## Escherichia coli glgS – Surface composition regulator

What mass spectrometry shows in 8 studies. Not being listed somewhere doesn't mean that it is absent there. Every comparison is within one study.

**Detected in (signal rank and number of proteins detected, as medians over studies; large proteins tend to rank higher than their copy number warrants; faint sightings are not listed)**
- cultured cells (Escherichia coli with Eggerthella lenta) [no. 400 of 1300 (1 study)]
- cultured cells [no. 1200 of 2100 (6 studies, 420 to 1600)]

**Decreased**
- Escherichia coli K-12 MG1655 cells grown in MOPS glucose minimal medium; aerobic vs anaerobic growth, wild type: 4.8-fold (n=3)
- Escherichia coli ATCC 25922 grown to early stationary phase in Mueller-Hinton broth; nitroxoline-resistant mutant M7 vs wild type: 2.5-fold (n=4)